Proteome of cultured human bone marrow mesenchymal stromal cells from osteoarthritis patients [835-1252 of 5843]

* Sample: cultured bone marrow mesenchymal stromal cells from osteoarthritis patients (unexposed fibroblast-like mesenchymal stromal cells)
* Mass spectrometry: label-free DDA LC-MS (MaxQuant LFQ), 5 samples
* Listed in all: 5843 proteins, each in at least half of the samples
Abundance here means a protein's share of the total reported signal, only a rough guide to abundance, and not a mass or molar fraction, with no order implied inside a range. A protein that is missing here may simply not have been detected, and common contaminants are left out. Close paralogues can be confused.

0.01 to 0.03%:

| gene | protein |
| --- | --- |
| ABCF1 | ATP-binding cassette sub-family F member 1 |
| ACBD3 | Golgi resident protein GCP60 |
| ACO1 | Cytoplasmic aconitate hydratase |
| ACSL3 | Fatty acid CoA ligase Acsl3 |
| ACTBL2 | Beta-actin-like protein 2 |
| ADSL | Adenylosuccinate lyase |
| ADSS2 | Adenylosuccinate synthetase isozyme 2 |
| AHCYL1 | S-adenosylhomocysteine hydrolase-like protein 1 |
| AIFM1 | Apoptosis-inducing factor 1, mitochondrial |
| AIMP1 | Aminoacyl tRNA synthase complex-interacting multifunctional protein 1 |
| AIMP2 | Aminoacyl tRNA synthase complex-interacting multifunctional protein 2 |
| AKR1C1 | Aldo-keto reductase family 1 member C1 |
| AKR7A2 | Aflatoxin B1 aldehyde reductase member 2 |
| ALCAM | CD166 antigen |
| ALPL | Alkaline phosphatase, tissue-nonspecific isozyme |
| AMPD2 | AMP deaminase 2 |
| ANP32B | Acidic leucine-rich nuclear phosphoprotein 32 family member B |
| AP1B1 | AP-1 complex subunit beta-1 |
| AP1G1 | AP-1 complex subunit gamma-1 |
| APOL2 | Apolipoprotein L2 |
| ARL3 | ADP-ribosylation factor-like protein 3 |
| ASAH1 | Acid ceramidase |
| ATAD3A | ATPase family AAA domain-containing protein 3A |
| ATOX1 | Copper transport protein ATOX1 |
| ATP1B3 | Sodium/potassium-transporting ATPase subunit beta-3 |
| ATP5F1C | ATP synthase F(1) complex subunit gamma, mitochondrial |
| ATP5F1D | ATP synthase F(1) complex subunit delta, mitochondrial |
| ATP6V0D1 | V-type proton ATPase subunit d 1 |
| ATP6V1C1 | V-type proton ATPase subunit C 1 |
| ATP6V1E1 | V-type proton ATPase subunit E 1 |
| ATP6V1H | V-type proton ATPase subunit H |
| ATPAF1 | ATP synthase mitochondrial F1 complex assembly factor 1 |
| ATXN2L | Ataxin-2-like protein |
| BAG2 | BAG family molecular chaperone regulator 2 |
| BAG3 | BAG family molecular chaperone regulator 3 |
| BAX | Apoptosis regulator BAX |
| BGN | Biglycan |
| BLVRA | Biliverdin reductase A |
| BLVRB | Flavin reductase (NADPH) |
| CAD | Multifunctional protein CAD |
| CAPG | Macrophage-capping protein |
| CAPRIN1 | Caprin-1 |
| CAPZA2 | F-actin-capping protein subunit alpha-2 |
| CAT | Catalase |
| CCDC47 | PAT complex subunit CCDC47 |
| CCNT1 | Cyclin-T1 |
| CD81 | CD81 antigen |
| CDC42BPB | Serine/threonine-protein kinase MRCK beta |
| CDV3 | Protein CDV3 homolog |
| CFL2 | Cofilin-2 |
| CHMP4B | Charged multivesicular body protein 4b |
| CKAP5 | Cytoskeleton-associated protein 5 |
| COL15A1 | Collagen alpha-1(XV) chain |
| COL8A1 | Collagen alpha-1(VIII) chain |
| COLGALT1 | Procollagen galactosyltransferase 1 |
| COMP | Cartilage oligomeric matrix protein |
| COPS2 | COP9 signalosome complex subunit 2 |
| COPS4 | COP9 signalosome complex subunit 4 |
| COPZ1 | Coatomer subunit zeta-1 |
| COPZ2 | Coatomer subunit zeta-2 |
| CORO1B | Coronin-1B |
| COX5A | Cytochrome c oxidase subunit 5A, mitochondrial |
| COX6C | Cytochrome c oxidase subunit 6C |
| CPNE3 | Copine-3 |
| CPPED1 | Serine/threonine-protein phosphatase CPPED1 |
| CRK | Adapter molecule crk |
| CRYZ | Quinone oxidoreductase |
| CRYZL1 | Quinone oxidoreductase-like protein 1 |
| CSDE1 | Cold shock domain-containing protein E1 |
| CTSA | Lysosomal protective protein |
| DAB2 | Disabled homolog 2 |
| DBI | Acyl-CoA-binding protein |
| DDAH1 | N(G),N(G)-dimethylarginine dimethylaminohydrolase 1 |
| DDB1 | DNA damage-binding protein 1 |
| DDT/DDTL | D-dopachrome decarboxylase |
| DDX17 | Probable ATP-dependent RNA helicase DDX17 |
| DGKA | Diacylglycerol kinase alpha |
| DHX15 | ATP-dependent RNA helicase DHX15 |
| DHX30 | ATP-dependent RNA helicase DHX30 |
| DIAPH1 | Protein diaphanous homolog 1 |
| DLAT | Dihydrolipoyllysine-residue acetyltransferase component of pyruvate dehydrogenase complex, mitochondrial |
| DNAJA2 | DnaJ homolog subfamily A member 2 |
| DNAJB11 | DnaJ homolog subfamily B member 11 |
| DNAJC13 | DnaJ homolog subfamily C member 13 |
| DOCK7 | Dedicator of cytokinesis protein 7 |
| DPP3 | Dipeptidyl peptidase 3 |
| DPP7 | Dipeptidyl peptidase 2 |
| DYNC1LI1 | Cytoplasmic dynein 1 light intermediate chain 1 |
| DYNLRB1 | Dynein light chain roadblock-type 1 |
| EFHD1 | EF-hand domain-containing protein D1 |
| EFTUD2 | 116 kDa U5 small nuclear ribonucleoprotein component |
| EIF3D | Eukaryotic translation initiation factor 3 subunit D |
| EIF3I | Eukaryotic translation initiation factor 3 subunit I |
| EIF3J | Eukaryotic translation initiation factor 3 subunit J |
| EIF3M | Eukaryotic translation initiation factor 3 subunit M |
| EIF4A3 | Eukaryotic initiation factor 4A-III |
| EIF6 | Eukaryotic translation initiation factor 6 |
| ELOC | Elongin-C |
| EML4 | Echinoderm microtubule-associated protein-like 4 |
| ENPP1 | Ectonucleotide pyrophosphatase/phosphodiesterase family member 1 |
| ERLIN2 | Erlin-2 |
| ETF1 | Eukaryotic peptide chain release factor subunit 1 |
| FAF2 | FAS-associated factor 2 |
| FAP | Prolyl endopeptidase FAP |
| FARP1 | FERM, ARHGEF and pleckstrin domain-containing protein 1 |
| FARSA | Phenylalanine--tRNA ligase alpha subunit |
| FDXR | NADPH:adrenodoxin oxidoreductase, mitochondrial |
| FHL3 | Four and a half LIM domains protein 3 |
| FKBP1A | Peptidyl-prolyl cis-trans isomerase FKBP1A |
| FKBP7 | Peptidyl-prolyl cis-trans isomerase FKBP7 |
| FNDC3B | Fibronectin type III domain-containing protein 3B |
| FTL | Ferritin light chain |
| FUBP1 | Far upstream element-binding protein 1 |
| FUBP3 | Far upstream element-binding protein 3 |
| FUS | RNA-binding protein FUS |
| GATD3 | Glutamine amidotransferase class 1 domain containing 3 |
| GBF1 | Golgi-specific brefeldin A-resistance guanine nucleotide exchange factor 1 |
| GET3 | ATPase GET3 |
| GJA1 | Gap junction alpha-1 protein |
| GLOD4 | Glyoxalase domain-containing protein 4 |
| GLRX | Glutaredoxin-1 |
| GLRX3 | Glutaredoxin-3 |
| GMPS | GMP synthase [glutamine-hydrolyzing] |
| GNA11 | Guanine nucleotide-binding protein subunit alpha-11 |
| GNAQ | Guanine nucleotide-binding protein G(q) subunit alpha |
| GNAS | Guanine nucleotide-binding protein G(s) subunit alpha isoforms short |
| GNS | N-acetylglucosamine-6-sulfatase |
| GOLGB1 | Golgin subfamily B member 1 |
| GOLT1B | Vesicle transport protein GOT1B |
| GORASP2 | Golgi reassembly-stacking protein 2 |
| GRN | Progranulin |
| GSS | Glutathione synthetase |
| GSTK1 | Glutathione S-transferase kappa 1 |
| GSTM3 | Glutathione S-transferase Mu 3 |
| GYG1 | Glycogenin-1 |
| GYS1 | Glycogen [starch] synthase, muscle |
| H1-0 | Histone H1.0 |
| H2BC21/H2BC11/H2BC3/… | Histone H2B type 2-E |
| H3-7 | Histone H3-7 |
| H6PD | GDH/6PGL endoplasmic bifunctional protein |
| HADH | Hydroxyacyl-coenzyme A dehydrogenase, mitochondrial |
| HARS1 | Histidine--tRNA ligase, cytoplasmic |
| HEBP2 | Heme-binding protein 2 |
| HEXA | Beta-hexosaminidase subunit alpha |
| HIBADH | 3-hydroxyisobutyrate dehydrogenase, mitochondrial |
| HK2 | Hexokinase-2 |
| HMGB1/HMGB1P1 | High mobility group protein B1 |
| HNRNPAB | Heterogeneous nuclear ribonucleoprotein A/B |
| HNRNPDL | Heterogeneous nuclear ribonucleoprotein D-like |
| HNRNPUL1 | Heterogeneous nuclear ribonucleoprotein U-like protein 1 |
| HSPH1 | Heat shock protein 105 kDa |
| IAH1 | Isoamyl acetate-hydrolyzing esterase 1 homolog |
| IDE | Insulin-degrading enzyme |
| IDH3A | Isocitrate dehydrogenase [NAD] subunit alpha, mitochondrial |
| IFITM3 | Interferon-induced transmembrane protein 3 |
| IGFBP7 | Insulin-like growth factor-binding protein 7 |
| IKBIP | Inhibitor of nuclear factor kappa-B kinase-interacting protein |
| ILVBL | 2-hydroxyacyl-CoA lyase 2 |
| IPO4 | Importin-4 |
| IPO9 | Importin-9 |
| KANK2 | KN motif and ankyrin repeat domain-containing protein 2 |
| KHSRP | Far upstream element-binding protein 2 |
| LAMB1 | Laminin subunit beta-1 |
| LAMB2 | Laminin subunit beta-2 |
| LAMC1 | Laminin subunit gamma-1 |
| LAMP2 | Lysosome-associated membrane glycoprotein 2 |
| LANCL1 | Glutathione S-transferase LANCL1 |
| LARP1 | La-related protein 1 |
| LEMD2 | LEM domain-containing protein 2 |
| LETM1 | Mitochondrial proton/calcium exchanger protein |
| LIMS1 | LIM and senescent cell antigen-like-containing domain protein 1 |
| LRRFIP1 | Leucine-rich repeat flightless-interacting protein 1 |
| MAN2C1 | Alpha-mannosidase 2C1 |
| MAP1LC3B/MAP1LC3B2 | Microtubule-associated protein 1 light chain 3 beta |
| MAP1S | Microtubule-associated protein 1S |
| MAP2K2 | Dual specificity mitogen-activated protein kinase kinase 2 |
| MAP7D1 | MAP7 domain-containing protein 1 |
| MAPK3 | Mitogen-activated protein kinase 3 |
| MAT2A | S-adenosylmethionine synthase isoform type-2 |
| MBNL1 | Muscleblind-like protein 1 |
| MCTS1/MCTS2 | Malignant T-cell-amplified sequence 1 |
| ME2 | NAD-dependent malic enzyme, mitochondrial |
| MESD | LRP chaperone MESD |
| MFGE8 | Lactadherin |
| MIA3 | Transport and Golgi organization protein 1 homolog |
| MPST | 3-mercaptopyruvate sulfurtransferase |
| MT2A/MT1G | Metallothionein-2 |
| MTAP | S-methyl-5'-thioadenosine phosphorylase |
| MTCH2 | Mitochondrial carrier homolog 2 |
| MTHFD1L | Monofunctional C1-tetrahydrofolate synthase, mitochondrial |
| MXRA7 | Matrix-remodeling-associated protein 7 |
| MYBBP1A | Myb-binding protein 1A |
| MYL9 | Myosin regulatory light polypeptide 9 |
| MYO1E | Unconventional myosin-Ie |
| MYO6 | Unconventional myosin-VI |
| NAA15 | N-alpha-acetyltransferase 15, NatA auxiliary subunit |
| NAGLU | Alpha-N-acetylglucosaminidase |
| NAMPT | Nicotinamide phosphoribosyltransferase |
| NAP1L4 | Nucleosome assembly protein 1-like 4 |
| NAPA | Alpha-soluble NSF attachment protein |
| NAXE | NAD(P)H-hydrate epimerase |
| NCKAP1 | Nck-associated protein 1 |
| NDST1 | Bifunctional heparan sulfate N-deacetylase/N-sulfotransferase 1 |
| NDUFA4 | Cytochrome c oxidase subunit NDUFA4 |
| NDUFA5 | NADH dehydrogenase [ubiquinone] 1 alpha subcomplex subunit 5 |
| NDUFV1 | NADH dehydrogenase [ubiquinone] flavoprotein 1, mitochondrial |
| NIT2 | Omega-amidase NIT2 |
| NMT1 | Glycylpeptide N-tetradecanoyltransferase 1 |
| NOMO2/NOMO3 | BOS complex subunit NOMO2 |
| NOP56 | Nucleolar protein 56 |
| NPC2 | NPC intracellular cholesterol transporter 2 |
| NPLOC4 | Nuclear protein localization protein 4 homolog |
| NSFL1C | NSFL1 cofactor p47 |
| NUBP2 | Cytosolic Fe-S cluster assembly factor NUBP2 |
| NUDC | Nuclear migration protein nudC |
| NUMA1 | Nuclear mitotic apparatus protein 1 |
| NUP93 | Nuclear pore complex protein Nup93 |
| NXN | Nucleoredoxin |
| OPTN | Optineurin |
| OSBP | Oxysterol-binding protein 1 |
| OSTC | Oligosaccharyltransferase complex subunit OSTC |
| OSTF1 | Osteoclast-stimulating factor 1 |
| OXCT1 | Succinyl-CoA:3-ketoacid coenzyme A transferase 1, mitochondrial |
| PAFAH1B1 | Platelet-activating factor acetylhydrolase IB subunit beta |
| PALM | Paralemmin-1 |
| PAPSS1 | Bifunctional 3'-phosphoadenosine 5'-phosphosulfate synthase 1 |
| PAPSS2 | Bifunctional 3'-phosphoadenosine 5'-phosphosulfate synthase 2 |
| PAWR | PRKC apoptosis WT1 regulator protein |
| PDAP1 | 28 kDa heat- and acid-stable phosphoprotein |
| PDCD6 | Programmed cell death protein 6 |
| PDHB | Pyruvate dehydrogenase E1 component subunit beta, mitochondrial |
| PDIA5 | Protein disulfide-isomerase A5 |
| PFDN5 | Prefoldin subunit 5 |
| PGM2 | Phosphopentomutase |
| PGRMC1 | Membrane-associated progesterone receptor component 1 |
| PHLDB1 | Pleckstrin homology-like domain family B member 1 |
| PHPT1 | 14 kDa phosphohistidine phosphatase |
| PITPNB | Phosphatidylinositol transfer protein beta isoform |
| PLAA | Phospholipase A-2-activating protein |
| PLCD1 | 1-phosphatidylinositol 4,5-bisphosphate phosphodiesterase delta-1 |
| PLEKHO2 | Pleckstrin homology domain-containing family O member 2 |
| PLP2 | Proteolipid protein 2 |
| PNP | Purine nucleoside phosphorylase |
| POSTN | Periostin |
| PPFIBP1 | Liprin-beta-1 |
| PPIC | Peptidyl-prolyl cis-trans isomerase C |
| PPL | Periplakin |
| PPP1R14B | Protein phosphatase 1 regulatory subunit 14B |
| PPP1R18 | Phostensin |
| PPP1R7 | Protein phosphatase 1 regulatory subunit 7 |
| PPP2CB | Serine/threonine-protein phosphatase 2A catalytic subunit beta isoform |
| PPP3CA | Protein phosphatase 3 catalytic subunit alpha |
| PRDX3 | Thioredoxin-dependent peroxide reductase, mitochondrial |
| PREP | Prolyl endopeptidase |
| PRKACA | cAMP-dependent protein kinase catalytic subunit alpha |
| PRKAR2A | cAMP-dependent protein kinase type II-alpha regulatory subunit |
| PRKRA | Interferon-inducible double-stranded RNA-dependent protein kinase activator A |
| PRMT5 | Protein arginine N-methyltransferase 5 |
| PRRC2C | Protein PRRC2C |
| PSMA3 | Proteasome subunit alpha type-3 |
| PSMB3 | Proteasome subunit beta type-3 |
| PSMB4 | Proteasome subunit beta type-4 |
| PSMB5 | Proteasome subunit beta type-5 |
| PSMB7 | Proteasome subunit beta type-7 |
| PSMD12 | 26S proteasome non-ATPase regulatory subunit 12 |
| PSMD14 | 26S proteasome non-ATPase regulatory subunit 14 |
| PSMD4 | 26S proteasome non-ATPase regulatory subunit 4 |
| PSMD7 | 26S proteasome non-ATPase regulatory subunit 7 |
| PSMD8 | 26S proteasome non-ATPase regulatory subunit 8 |
| PSMD9 | 26S proteasome non-ATPase regulatory subunit 9 |
| PSME2 | Proteasome activator complex subunit 2 |
| PTGES3 | Prostaglandin E synthase 3 |
| PTGIS | Prostacyclin synthase |
| PTGR1 | Prostaglandin reductase 1 |
| PTMS | Parathymosin |
| PTPN11 | Tyrosine-protein phosphatase non-receptor type 11 |
| PUF60 | Poly(U)-binding-splicing factor PUF60 |
| RAB14 | Ras-related protein Rab-14 |
| RAB3GAP2 | Rab3 GTPase-activating protein non-catalytic subunit |
| RAB5C | Ras-related protein Rab-5C |
| RAB6A | Ras-related protein Rab-6A |
| RANBP1 | Ran-specific GTPase-activating protein |
| RANBP2 | E3 SUMO-protein ligase RanBP2 |
| RASA1 | Ras GTPase-activating protein 1 |
| RBCK1 | RanBP-type and C3HC4-type zinc finger-containing protein 1 |
| RBM14 | RNA-binding protein 14 |
| RBM3 | RNA-binding protein 3 |
| RBMX | RNA-binding motif protein, X chromosome |
| RCN2 | Reticulocalbin-2 |
| RDX | Radixin |
| REEP5 | Receptor expression-enhancing protein 5 |
| RFTN1 | Raftlin |
| RHOG | Rho-related GTP-binding protein RhoG |
| RO60 | RNA-binding protein RO60 |
| ROCK2 | Rho-associated protein kinase 2 |
| RPL18A | Large ribosomal subunit protein eL20 |
| RPS15 | Small ribosomal subunit protein uS19 |
| RPS27 | Small ribosomal subunit protein eS27 |
| RPS27L | Ribosomal protein eS27-like |
| RPS29 | Small ribosomal subunit protein uS14 |
| RRAS | Ras-related protein R-Ras |
| RUVBL2 | RuvB-like 2 |
| S100A16 | Protein S100-A16 |
| S100A4 | Protein S100-A4 |
| SAMM50 | Sorting and assembly machinery component 50 homolog |
| SBDS | Ribosome maturation protein SBDS |
| SCCPDH | Saccharopine dehydrogenase-like oxidoreductase |
| SCRN1 | Secernin-1 |
| SDHB | Succinate dehydrogenase [ubiquinone] iron-sulfur subunit, mitochondrial |
| SEC23IP | SEC23-interacting protein |
| SEC24C | Protein transport protein Sec24C |
| SEC63 | Translocation protein SEC63 homolog |
| SERPINB1 | Leukocyte elastase inhibitor |
| SERPINE1 | Plasminogen activator inhibitor 1 |
| SERPINE2 | Glia-derived nexin |
| SF1 | Splicing factor 1 |
| SF3A1 | Splicing factor 3A subunit 1 |
| SF3B2 | Splicing factor 3B subunit 2 |
| SGCD | Delta-sarcoglycan |
| SGSH | N-sulphoglucosamine sulphohydrolase |
| SH3GLB1 | Endophilin-B1 |
| SH3PXD2B | SH3 and PX domain-containing protein 2B |
| SKIC2 | Superkiller complex protein 2 |
| SKIC3 | Superkiller complex protein 3 |
| SKP1 | S-phase kinase-associated protein 1 |
| SLC16A3 | Monocarboxylate transporter 4 |
| SLC20A2 | Sodium-dependent phosphate transporter 2 |
| SLC25A5 | ADP/ATP translocase 2 |
| SNRPD2 | Small nuclear ribonucleoprotein Sm D2 |
| SNU13 | NHP2-like protein 1 |
| SNX1 | Sorting nexin-1 |
| SNX18 | Sorting nexin-18 |
| SNX2 | Sorting nexin-2 |
| SNX3 | Sorting nexin-3 |
| SNX6 | Sorting nexin-6 |
| SNX9 | Sorting nexin-9 |
| SOD2 | Superoxide dismutase [Mn], mitochondrial |
| SORBS3 | Vinexin |
| SPAG9 | C-Jun-amino-terminal kinase-interacting protein 4 |
| SPCS2 | Signal peptidase complex subunit 2 |
| SRM | Spermidine synthase |
| SRP54 | Signal recognition particle subunit SRP54 |
| SRP68 | Signal recognition particle subunit SRP68 |
| SRP72 | Signal recognition particle subunit SRP72 |
| SRPRA | Signal recognition particle receptor subunit alpha |
| SRPRB | Signal recognition particle receptor subunit beta |
| SRRM2 | Serine/arginine repetitive matrix protein 2 |
| SRSF1 | Serine/arginine-rich splicing factor 1 |
| SRSF2 | Serine/arginine-rich splicing factor 2 |
| SRSF3 | Serine/arginine-rich splicing factor 3 |
| SRSF4 | Serine/arginine-rich splicing factor 4 |
| STAT3 | Signal transducer and activator of transcription 3 |
| STOM | Stomatin |
| STX12 | Syntaxin-12 |
| STX7 | Syntaxin-7 |
| SUB1 | Activated RNA polymerase II transcriptional coactivator p15 |
| SUCLG1 | Succinate--CoA ligase [ADP/GDP-forming] subunit alpha, mitochondrial |
| SUCLG2 | Succinate--CoA ligase [GDP-forming] subunit beta, mitochondrial |
| SUGT1 | Protein SGT1 homolog |
| SUMF2 | Inactive C-alpha-formylglycine-generating enzyme 2 |
| SUMO2 | Small ubiquitin-related modifier 2 |
| SWAP70 | Switch-associated protein 70 |
| SYNM | Synemin |
| TBCA | Tubulin-specific chaperone A |
| TBL2 | Transducin beta-like protein 2 |
| TCEA1 | Transcription elongation factor A protein 1 |
| TFRC | Transferrin receptor protein 1 |
| TJP1 | Tight junction protein 1 |
| TLN2 | Talin-2 |
| TMED2 | Transmembrane emp24 domain-containing protein 2 |
| TMEM214 | Transmembrane protein 214 |
| TMX1 | Thioredoxin-related transmembrane protein 1 |
| TMX3 | Protein disulfide-isomerase TMX3 |
| TOR1AIP1 | Torsin-1A-interacting protein 1 |
| TP53I3 | Quinone oxidoreductase PIG3 |
| TRIP6 | Thyroid receptor-interacting protein 6 |
| TSN | Translin |
| TSNAX | Translin-associated protein X |
| TWF1 | Twinfilin-1 |
| TWF2 | Twinfilin-2 |
| TXNDC12 | Thioredoxin domain-containing protein 12 |
| TXNDC17 | Thioredoxin domain-containing protein 17 |
| TXNL1 | Thioredoxin-like protein 1 |
| U2AF1 | Splicing factor U2AF 35 kDa subunit |
| U2AF2 | Splicing factor U2AF 65 kDa subunit |
| UACA | Uveal autoantigen with coiled-coil domains and ankyrin repeats |
| UBA2 | SUMO-activating enzyme subunit 2 |
| UBA3 | NEDD8-activating enzyme E1 catalytic subunit |
| UBAP2L | Ubiquitin-associated protein 2-like |
| UBE2D3/UBE2D2 | Ubiquitin-conjugating enzyme E2 D3 |
| UBE2I | SUMO-conjugating enzyme UBC9 |
| UBE2M | NEDD8-conjugating enzyme Ubc12 |
| UBQLN1 | Ubiquilin-1 |
| UCHL3 | Ubiquitin carboxyl-terminal hydrolase isozyme L3 |
| UFL1 | E3 UFM1-protein ligase 1 |
| UPF1 | Regulator of nonsense transcripts 1 |
| UQCRC2 | Cytochrome b-c1 complex subunit 2, mitochondrial |
| VAMP3 | Vesicle-associated membrane protein 3 |
| VBP1 | Prefoldin subunit 3 |
| VDAC3 | Non-selective voltage-gated ion channel VDAC3 |
| VKORC1 | Vitamin K epoxide reductase complex subunit 1 |
| VPS26A | Vacuolar protein sorting-associated protein 26A |
| VPS29 | Vacuolar protein sorting-associated protein 29 |
| VPS4B | Vacuolar protein sorting-associated protein 4B |
| VTA1 | Vacuolar protein sorting-associated protein VTA1 homolog |
| YAP1 | Transcriptional coactivator YAP1 |
| YBX3 | Y-box-binding protein 3 |

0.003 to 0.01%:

| gene | protein name |
| --- | --- |
| AGL | Glycogen debranching enzyme |
| ATP13A1 | Endoplasmic reticulum transmembrane helix translocase |
| CAP2 | Adenylyl cyclase-associated protein 2 |
| CBS | Cystathionine beta-synthase |
| GPD2 | Glycerol-3-phosphate dehydrogenase, mitochondrial |
| IGF2R | Cation-independent mannose-6-phosphate receptor |
| PPA2 | Inorganic pyrophosphatase 2, mitochondrial |
| PTCD1 | Pentatricopeptide repeat-containing protein 1, mitochondrial |
| PTPA | Serine/threonine-protein phosphatase 2A activator |
| RAB1B | Ras-related protein Rab-1B |
| RTN3 | Reticulon-3 |